Escherichia coli lsrK (Autoinducer-2 kinase)

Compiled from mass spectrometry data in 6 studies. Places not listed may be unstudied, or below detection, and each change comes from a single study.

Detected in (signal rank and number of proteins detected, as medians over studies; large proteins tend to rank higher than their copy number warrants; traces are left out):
• cultured cells | no. 1400 of 2600 (4 studies, 960 to 1700)

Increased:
• K4M* strain vs K4e parental strain, during mevalonate production — engineered formatotrophic Escherichia coli K4 strains carrying the mevalonate pathway plasmid — 2.2x (n=4)
• evolved K4Me1 vs K4e parental strain, during mevalonate production — engineered formatotrophic Escherichia coli K4 strains carrying the mevalonate pathway plasmid — 2.6x (n=4)
• tolC ybjP double deletion vs wild type, stationary phase — Escherichia coli BW25113 cells grown in Mueller Hinton broth, stationary phase — 2.5x (n=3)

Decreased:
• periplasmic hGH production (Hbp signal peptide) vs empty vector — Escherichia coli W3110 Δrha cells carrying a rhamnose-inducible expression vector, grown in LB — quantified only in empty vector (n=3)
• periplasmic hGH production (OmpA signal peptide) vs empty vector — Escherichia coli W3110 Δrha cells carrying a rhamnose-inducible expression vector, grown in LB — quantified only in empty vector (n=3)
• periplasmic hGH production (PhoA signal peptide) vs empty vector — Escherichia coli W3110 Δrha cells carrying a rhamnose-inducible expression vector, grown in LB — quantified only in empty vector (n=3)